## BIO2 Biotin synthase, mitochondrial in Saccharomyces cerevisiae [P32451]

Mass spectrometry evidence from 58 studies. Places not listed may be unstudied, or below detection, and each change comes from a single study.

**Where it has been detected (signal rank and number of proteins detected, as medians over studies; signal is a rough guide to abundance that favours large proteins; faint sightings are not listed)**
  colonies  no. 320 of 2500 (1 study)
  cultured cells  no. 1300 of 3500 (47 studies, middle half 940 to 2000)

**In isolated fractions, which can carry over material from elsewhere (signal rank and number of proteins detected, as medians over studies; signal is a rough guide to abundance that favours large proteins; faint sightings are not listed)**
  cultured cells, mitochondria  no. 350 of 2800 (3 studies, 300 to 500)
  cultured cells, crude membranes  no. 570 of 3500 (1 study)
  cultured cells, nucleus  no. 980 of 3300 (1 study)

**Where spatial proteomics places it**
  mitochondrion  yeast cells

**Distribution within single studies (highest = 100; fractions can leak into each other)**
  fractions of cultured cells: crude membranes 100, whole 55, carbonate-washed membranes 27, ER membranes, Rtn1 immunoisolation 13
  fractions of cultured cells: 3,000 g pellet 100, 1,000 g pellet 83, 6,000 g pellet 23

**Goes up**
  NatB catalytic subunit (naa20) knockout vs wild type, both in synthetic complete medium at 30 °C, in BY4741 yeast cells: 1.6× (n=4)
  glycerol-evolved clones vs parental strain, grown in the glycerol evolution medium, in diploid wine yeast Saccharomyces cerevisiae cultures grown in the glycerol evolution medium (glycerol, phenylalanine, threonine): 4.7× (n=3)
  2 h recovery vs YPE growth, wild type, in Saccharomyces cerevisiae cells: 2.1× (n=3)
  PMR1 deletion vs wild type, in Saccharomyces cerevisiae cells grown on synthetic minimal glucose medium for 24 h: 1.3× (n=3)
  ethanol vs glucose as carbon source, wild type, in Saccharomyces cerevisiae cells: 29× (n=4)
  antimycin A vs no antimycin A, 20 h glucose starvation, in haploid Saccharomyces cerevisiae cells grown in SCD medium: 1.5× (n=4)

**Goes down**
  tunicamycin (4 h) vs untreated, in wild-type Saccharomyces cerevisiae cells grown in SCD medium: 2.8× (n=4)
  tunicamycin (4 h) vs untreated, in rpn4 deletion cells, in wild-type Saccharomyces cerevisiae cells grown in SCD medium: 1.5× (n=4)
  nitrogen limitation (C/N 30) vs carbon limitation, in Saccharomyces cerevisiae chemostat cultures at dilution rate 0.2 per hour: 1.8× (n=2)
  nitrogen limitation (C/N 50) vs carbon limitation, in Saccharomyces cerevisiae chemostat cultures at dilution rate 0.2 per hour: 2.9× (n=2)
  nitrogen limitation (C/N 115) vs carbon limitation, in Saccharomyces cerevisiae chemostat cultures at dilution rate 0.2 per hour: 4× (n=2)
  ups1Δ vs wild type, in Saccharomyces cerevisiae cells grown in synthetic complete glucose medium: 2.3× (n=4)
  ubc4 deletion vs wild type, in exponentially growing Saccharomyces cerevisiae W303 cells in YEPD medium at 25 °C: 1.4× (n=3)
  2 h glycerol at 37°C vs glucose, wild type, in Saccharomyces cerevisiae BY4741 cells: 1.9× (n=4)
  8 mM DTT (2 h) vs untreated, in whole-cell homogenate of Saccharomyces cerevisiae (strain SSY122) cells grown in SCD medium: 3× (n=3)
  2 ug/ml tunicamycin (3 h) vs untreated, in whole-cell homogenate of Saccharomyces cerevisiae (strain SSY122) cells grown in SCD medium: 2.5× (n=3)
  glucose starvation in SC medium for 20 h vs exponential growth in glucose medium, in haploid Saccharomyces cerevisiae cells grown in SCD medium: 2× (n=4)
  prior heat shock vs no heat shock, 1 h glucose starvation, in haploid Saccharomyces cerevisiae cells grown in SCD medium: 1.6× (n=4)
  prior heat shock vs no heat shock, 20 h glucose starvation, in haploid Saccharomyces cerevisiae cells grown in SCD medium: 1.8× (n=4)
  37 °C vs 23 °C in wild type, in mitochondria isolated from Saccharomyces cerevisiae YPH499 cells: 3.1× (n=4)

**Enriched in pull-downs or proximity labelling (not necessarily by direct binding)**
  DestniID-Odc1 proximity labeling vs empty-vector control, in streptavidin pull-downs of desthiobiotin-labeled proteins from Saccharomyces cerevisiae cells: 2.4× (n=3)

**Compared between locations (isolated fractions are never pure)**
  Elo3-isolated ER membranes vs whole cell lysate, in Saccharomyces cerevisiae cells expressing Elo3 bait grown in SCD complete medium: 1.4× lower (n=3)